## Mus musculus Small ribosomal subunit protein eS6 (Rps6) (entries 1 to 236 of 709)

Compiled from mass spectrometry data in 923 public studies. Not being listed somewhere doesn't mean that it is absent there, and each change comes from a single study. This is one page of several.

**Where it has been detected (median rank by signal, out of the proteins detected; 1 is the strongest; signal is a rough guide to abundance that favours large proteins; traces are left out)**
• pluripotent stem cells  #48 of 7000 (1 study)
• cardiac outflow tract  #55 of 6200 (1 study)
• lung adenocarcinoma cells  #58 of 5500 (1 study)
• hematopoietic progenitor cells  #64 of 6600 (1 study)
• BMA3.1A7 cells  #59 of 5500 (1 study)
• neuroblastoma tumor  #78 of 8200 (2 studies, 56 to 99)
• small cell lung cancer cells  #66 of 5700 (1 study)
• tenocytes  #70 of 6200 (1 study)
• Y1 cells  #60 of 3400 (1 study)
• paw skin  #88 of 6900 (2 studies, 79 to 96)
• J774A.1 cells  #60 of 3200 (2 studies, 39 to 82)
• inhibitory forebrain neurons  #68 of 3800 (1 study)
• IMG microglial cells  #100 of 7700 (2 studies, 45 to 160)
• Paneth cells (Mus musculus with Salmonella enterica)  #78 of 4600 (1 study)
• MEF cells  #83 of 5100 (1 study)
• leukemia stem cells  #92 of 6100 (2 studies, 66 to 120)
• immortalized bone marrow-derived macrophages  #79 of 4400 (5 studies, 54 to 550)
• CD8+ T cells  #97 of 6500 (15 studies, middle half 73 to 140)
• Paneth cells  #86 of 4600 (1 study)
• peritoneal macrophages  #110 of 6800 (1 study)
• embryonic stem cells  #92 of 4900 (26 studies, middle half 63 to 140)
• blood progenitor cells  #120 of 8300 (1 study)
• calvarial osteoblasts  #97 of 4800 (1 study)
• BV-2 cells  #110 of 6000 (5 studies, 63 to 260)
• anterior presomitic mesoderm  #130 of 7500 (1 study)
• C2C12 cells  #120 of 6100 (2 studies, 97 to 140)
• somites  #130 of 7500 (1 study)
• mast cells  #120 of 6600 (1 study)
• muscle stem cells  #120 of 5900 (2 studies, 38 to 200)
• Pfa1 embryonic fibroblasts  #68 of 1900 (1 study)
• posterior presomitic mesoderm  #140 of 7400 (1 study)
• activated B cells  #140 of 7800 (2 studies)
• Hoxb8-derived macrophages  #120 of 5100 (2 studies, 90 to 140)
• J774A.1 cells (Mus musculus with Mycobacterium smegmatis)  #34 of 430 (1 study)
• marginal zone B cells  #120 of 4900 (1 study)
• thymus  #150 of 7800 (3 studies, 100 to 210)
• splenic marginal zone B cells  #120 of 4900 (1 study)
• cytotoxic T cells  #140 of 6600 (5 studies, 100 to 230)
• embryonic fibroblasts  #120 of 4800 (26 studies, middle half 59 to 250)
• Neuro-2a cells  #120 of 5200 (4 studies, 77 to 190)
• Hepa 1-6 cells  #150 of 7800 (1 study)
• cancer-associated fibroblasts  #130 of 5500 (1 study)
• CGR8 cells  #140 of 6000 (1 study)
• preCFU-E bone marrow progenitors  #120 of 4400 (1 study)
• small intestine  #140 of 6000 (2 studies, 130 to 150)
• RIL-175 cells  #80 of 1900 (1 study)
• pancreatic cancer organoids  #130 of 5100 (1 study)
• Hoxb8 progenitor cells  #130 of 4800 (1 study)
• E0771 cells  #150 of 6000 (1 study)
• head  #150 of 5800 (1 study)
• hepatoma cells  #180 of 8600 (1 study)
• retinal progenitor cells  #140 of 4700 (1 study)
• bEnd.3 cells  #150 of 5300 (2 studies, 100 to 190)
• spermatogonia  #140 of 4600 (1 study)
• granulosa cells  #120 of 3200 (1 study)
• lineage-negative bone marrow cells  #130 of 4000 (1 study)
• fetal liver HSPCs  #130 of 3800 (1 study)
• prostate  #120 of 3100 (2 studies, 110 to 120)
• spleen  #170 of 6300 (12 studies, middle half 130 to 310)
• intestinal juice  #41 of 360 (1 study)
• KP-1 cells  #130 of 3600 (1 study)
• mIMCD-3 cells  #150 of 5100 (2 studies, 120 to 190)
• immortalized macrophages  #130 of 3400 (2 studies, 62 to 190)
• kidney medullary cells  #140 of 4200 (1 study)
• splenic red pulp macrophages  #180 of 6400 (1 study)
• pre-B cells  #120 of 3000 (2 studies, 97 to 150)
• mammary tumor cells  #120 of 2800 (2 studies, 110 to 130)
• RAW264.7 cells  #140 of 3800 (6 studies, 76 to 220)
• CT26 cells  #110 of 2100 (1 study)
• CD4+ T cells  #180 of 6100 (9 studies, middle half 120 to 440)
• primary myoblasts  #170 of 5000 (2 studies, 100 to 230)
• natural killer cells  #160 of 4600 (2 studies, 66 to 250)
• pancreas  #160 of 4800 (4 studies, 100 to 1500)
• AML12 cells  #150 of 4100 (3 studies, 110 to 200)
• adipose tissue  #190 of 6500 (1 study)
• spinal cord macrophages  #220 of 8400 (1 study)
• MutuDC cells  #190 of 6400 (1 study)
• NIH-3T3 cells  #150 of 4100 (10 studies, middle half 120 to 210)
• forebrain excitatory neurons  #160 of 4700 (1 study)
• preMegE bone marrow progenitors  #160 of 4200 (1 study)
• embryonic cerebral cortex  #190 of 6200 (2 studies, 170 to 210)
• dorsal root ganglion  #220 of 7900 (3 studies, 120 to 490)
• lung tumor-derived cells  #100 of 1800 (1 study)
• Pfa1 cells  #160 of 4100 (1 study)
• cultured microglia  #210 of 7000 (1 study)
• bone marrow pro/pre-B cells  #160 of 4200 (1 study)
• pancreatic islets  #190 of 5700 (6 studies, 130 to 1000)
• cortical GFP-negative cells  #160 of 3900 (2 studies, 96 to 220)
• RAW264.7 cells (Mus musculus with Streptococcus suis)  #140 of 2800 (1 study)
• macrophages  #190 of 5500 (2 studies, 120 to 260)
• distal colon  #200 of 6000 (1 study)
• spinal cord stem cell cultures  #180 of 4900 (1 study)
• proximal colon  #200 of 5900 (1 study)
• C2C12 myotubes  #160 of 3700 (4 studies, 100 to 230)
• EpH4 cells  #110 of 1800 (1 study)
• induced regulatory T cells  #160 of 3800 (1 study)
• bone marrow-derived dendritic cells (Mus musculus with Murine coronavirus)  #130 of 2600 (1 study)
• gastruloids  #190 of 5000 (1 study)
• LM3 cells  #200 of 5800 (1 study)
• GT1-7 cells  #170 of 3700 (1 study)
• intestinal epithelial cells  #240 of 7300 (1 study)
• neural retina  #220 of 6200 (2 studies, 160 to 280)
• bone marrow  #140 of 2600 (5 studies, 59 to 320)
• submandibular gland  #180 of 3900 (1 study)
• blood basophils  #170 of 3700 (1 study)
• neural stem cells  #170 of 3600 (4 studies, 58 to 850)
• kidney glomerulus  #270 of 8800 (1 study)
• CLU177 cells  #190 of 4100 (1 study)
• stomach  #260 of 7700 (3 studies, 240 to 340)
• back skin  #180 of 3600 (1 study)
• T-cell blasts  #190 of 4100 (1 study)
• pancreatic cancer cells  #260 of 7100 (1 study)
• γδT17 cells  #240 of 6100 (1 study)
• cecal submucosal edema  #140 of 2100 (1 study)
• intestinal crypts  #190 of 3800 (2 studies, 100 to 280)
• mini-oocytes  #250 of 6000 (1 study)
• nucleus pulposus  #210 of 4300 (1 study)
• osteoclasts  #190 of 3400 (1 study)
• MPC3 cells  #170 of 2500 (1 study)
• Ba/F3 cells  #230 of 4900 (3 studies, 190 to 300)
• lens  #180 of 3100 (2 studies, 180 to 190)
• spleen B cells  #270 of 5900 (2 studies, 230 to 310)
• embryo  #260 of 5400 (2 studies, 110 to 400)
• lymph node T cells  #290 of 7000 (1 study)
• cortical neurons  #250 of 4900 (9 studies, middle half 190 to 410)
• colon crypt stem cells  #140 of 1600 (1 study)
• AML cells  #270 of 5600 (1 study)
• neural progenitor cells  #180 of 2400 (3 studies, 73 to 310)
• bone marrow-derived dendritic cells  #200 of 2900 (2 studies, 160 to 240)
• blastocyst  #240 of 4200 (5 studies, 130 to 270)
• cardiac endothelial cells  #170 of 2100 (1 study)
• C2C12 myoblasts  #150 of 1700 (1 study)
• muscle satellite cells  #190 of 2700 (1 study)
• LSK hematopoietic stem and progenitor cells  #140 of 1500 (1 study)
• N9 microglia  #300 of 6300 (1 study)
• kidney tubules  #290 of 6100 (2 studies, 260 to 330)
• forepaw  #220 of 3500 (1 study)
• hippocampal neurons  #330 of 7300 (2 studies, 200 to 460)
• NSC-34 cells  #310 of 6300 (1 study)
• abscess interface (Mus musculus with Staphylococcus aureus)  #180 of 2200 (1 study)
• small intestine epithelium  #260 of 4200 (2 studies, 180 to 330)
• frontal cortex  #300 of 5400 (2 studies, 210 to 390)
• T cells  #290 of 5100 (4 studies, 60 to 840)
• colonic mucus  #160 of 1500 (1 study)
• femur  #330 of 6200 (1 study)
• gonadal white adipocytes  #360 of 7600 (1 study)
• pancreatic epithelial cells  #300 of 5400 (1 study)
• ileum  #170 of 1600 (3 studies, 150 to 220)
• Renca cells  #130 of 920 (1 study)
• peritoneal exudate cells  #300 of 4700 (1 study)
• bone marrow-derived macrophages (Mus musculus with Mycobacterium avium)  #200 of 2100 (1 study)
• ileum (Mus musculus with Schistosoma mansoni)  #140 of 1100 (1 study)
• pancreatic beta cells  #230 of 2700 (2 studies, 88 to 360)
• intestinal crypt (Paneth cell-enriched)  #140 of 1000 (1 study)
• large intestine  #370 of 7300 (1 study)
• fibroblasts  #350 of 6400 (2 studies, 180 to 520)
• 3T3-L1 adipocytes  #240 of 3000 (1 study)
• NCU10K cells  #260 of 3600 (1 study)
• primary neurons  #320 of 5000 (2 studies, 210 to 420)
• pelvis  #350 of 6100 (1 study)
• naive CD8+ T cells  #310 of 4700 (2 studies, 170 to 440)
• thoracic aorta  #400 of 7900 (1 study)
• bone marrow monocytes  #290 of 4100 (1 study)
• olfactory bulb  #270 of 3600 (3 studies, 220 to 1700)
• bone marrow neutrophils  #280 of 3700 (4 studies, 200 to 570)
• calvaria  #310 of 4600 (1 study)
• intestinal villus  #150 of 1000 (1 study)
• forearm bone  #380 of 6400 (1 study)
• tail tendon  #230 of 2300 (1 study)
• colon absorptive progenitor cells  #200 of 1600 (1 study)
• reticulocytes  #220 of 2000 (1 study)
• jejunum  #330 of 4500 (4 studies, 110 to 780)
• round spermatids  #350 of 5200 (1 study)
• bone marrow-derived macrophages  #290 of 3500 (12 studies, middle half 200 to 380)
• skin  #260 of 2600 (4 studies, 140 to 550)
• colon  #300 of 3300 (12 studies, middle half 240 to 360)
• midbrain  #380 of 5100 (1 study)
• preosteoclasts  #390 of 5600 (1 study)
• gastric epithelial cells  #360 of 4400 (1 study)
• colon secretory progenitor cells  #180 of 1100 (1 study)
• reprogrammed hepatocytes  #340 of 3800 (1 study)
• sublingual gland  #340 of 3900 (1 study)
• pulmonary artery smooth muscle cells  #270 of 2200 (1 study)
• glomerulus  #370 of 4200 (5 studies, 75 to 500)
• intestinal organoids  #390 of 4600 (3 studies, 180 to 810)
• LLC cells  #430 of 5500 (1 study)
• bone marrow stromal cells  #160 of 800 (1 study)
• kidney abscess (Mus musculus with Staphylococcus aureus)  #270 of 2100 (1 study)
• embryo head  #500 of 7400 (1 study)
• lung  #420 of 5000 (21 studies, middle half 400 to 800)
• sciatic nerve  #480 of 6400 (5 studies, 330 to 1600)
• hematopoietic stem cells  #230 of 1500 (3 studies, 37 to 420)
• liver  #400 of 4500 (95 studies, middle half 280 to 510)
• Hoxb8-FL cells  #310 of 2600 (1 study)
• colon enterocytes  #230 of 1500 (1 study)
• left atrium  #440 of 5300 (2 studies, 260 to 630)
• iKras PDAC cells  #440 of 5100 (1 study)
• hepatocytes  #390 of 3900 (5 studies, 100 to 1500)
• lung tumor  #440 of 5000 (2 studies, 430 to 450)
• B cells  #480 of 6000 (3 studies, 310 to 700)
• naive CD4+ T cells  #370 of 3500 (4 studies, 53 to 600)
• Hoxb8-derived neutrophils  #390 of 3900 (1 study)
• left ventricle  #430 of 4700 (6 studies, 270 to 1200)
• B16-F10 cells  #550 of 7400 (1 study)
• right atrium  #470 of 5500 (2 studies, 260 to 690)
• spinal cord neural stem cells  #470 of 5400 (1 study)
• subcutaneous white adipose tissue  #500 of 6100 (3 studies, 470 to 720)
• B16 cells  #480 of 5600 (1 study)
• KPK cells  #390 of 3700 (1 study)
• MIN6 cells  #490 of 5600 (2 studies, 290 to 680)
• bone marrow inflammatory monocytes  #530 of 6700 (1 study)
• lymph node fibroblastic reticular cells  #340 of 2800 (1 study)
• forebrain  #570 of 7600 (1 study)
• right ventricle  #450 of 4800 (4 studies, 270 to 1000)
• testis  #490 of 5500 (8 studies, middle half 400 to 1200)
• extensor digitorum longus muscle  #390 of 3400 (2 studies, 280 to 500)
• cerebellum  #460 of 4500 (10 studies, middle half 220 to 570)
• colon epithelium (Mus musculus with Citrobacter rodentium)  #550 of 6300 (1 study)
• colon epithelial cells  #480 of 4700 (5 studies, 160 to 630)
• 8-cell embryo  #430 of 3900 (2 studies, 300 to 560)
• splenic CD4+ T cells  #290 of 1700 (1 study)
• kidney cortex  #290 of 1800 (1 study)
• retina  #460 of 4400 (13 studies, middle half 370 to 810)
• Purkinje cells  #360 of 2600 (1 study)
• glomerular endothelial cells  #440 of 4000 (1 study)
• diaphragm  #550 of 6100 (1 study)
• microglia  #530 of 5600 (10 studies, middle half 250 to 780)
• hippocampal CA pyramidal cell layer  #440 of 3800 (1 study)
• cultured hippocampal neurons  #480 of 4400 (1 study)
• neocortex  #520 of 5100 (1 study)
• cortical neurons (Mus musculus with West Nile virus)  #510 of 4800 (1 study)
• monocytic MDSCs  #320 of 1900 (1 study)
• colon tuft cells  #210 of 830 (1 study)
• hippocampal graft (Homo sapiens with Mus musculus)  #650 of 7600 (1 study)
• lens fiber cells  #360 of 2300 (1 study)
• pericytes  #540 of 5000 (1 study)